Title: Bos taurus UBA1 – Ubiquitin-like modifier-activating enzyme 1 [A3KMV5]

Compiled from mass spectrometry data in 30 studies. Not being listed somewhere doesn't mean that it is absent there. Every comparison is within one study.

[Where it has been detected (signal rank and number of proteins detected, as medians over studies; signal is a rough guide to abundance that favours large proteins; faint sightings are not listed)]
arcuate nucleus: #90 of 4300 (1 study)
MDBK cells (Bos taurus with Caprine alphaherpesvirus 1): #85 of 3100 (1 study)
MDBK cells: #98 of 3100 (1 study)
anterior pituitary: #120 of 3800 (1 study)
submandibular gland: #130 of 3100 (1 study)
kidney: #170 of 5200 (1 study)
rumen epithelium: #130 of 3000 (1 study)
embryo: #100 of 1700 (1 study)
cerebral cortex: #91 of 1200 (1 study)
oocytes: #86 of 700 (2 studies, 49 to 120)
granulosa cells: #220 of 4100 (1 study)
corpus luteum: #150 of 1700 (1 study)
testis: #260 of 4400 (1 study)
blastocyst: #240 of 2200 (2 studies, 230 to 250)
endometrial epithelial cells: #230 of 1700 (1 study)
4-6 cell embryo: #270 of 1600 (1 study)
cumulus cells: #310 of 2100 (1 study)
8-12 cell embryo: #320 of 1600 (1 study)
vitreous humor: #310 of 1200 (1 study)
skeletal muscle: #290 of 940 (1 study)
milk somatic cells: #380 of 1500 (1 study)
myoblasts: #790 of 4800 (1 study)
longissimus thoracis muscle: #360 of 600 (1 study)
sperm: #1600 of 2500 (1 study)

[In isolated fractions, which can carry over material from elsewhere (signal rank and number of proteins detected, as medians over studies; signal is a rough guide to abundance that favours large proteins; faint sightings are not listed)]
BL20 cells, extracellular vesicles (Bos taurus with Theileria annulata): #74 of 810 (1 study)
vitreous humor, extracellular vesicles: #110 of 970 (1 study)
fetal bovine serum, small extracellular vesicles: #170 of 800 (1 study)
lens cortex, soluble fraction: #180 of 710 (1 study)
lens cortex, insoluble fraction: #260 of 1200 (1 study)
uterine fluid, extracellular vesicles: #370 of 2100 (1 study)
rod outer segments, membranes: #620 of 2900 (1 study)
ovarian medulla, decellularized extracellular matrix: #580 of 2200 (1 study)
oviduct, decellularized extracellular matrix: #650 of 2500 (1 study)

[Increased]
heat inactivation after EV depletion vs no heat inactivation, in small extracellular vesicles isolated by ultracentrifugation from foetal bovine serum: 5.3× (n=3)
heat inactivation after EV depletion vs heat inactivation before EV depletion, in small extracellular vesicles isolated by ultracentrifugation from foetal bovine serum: 5.5× (n=3)

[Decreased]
injury plus cytokines vs untreated, in culture medium of knee articular cartilage explants from 1-2-week-old calves: 2× (n=3)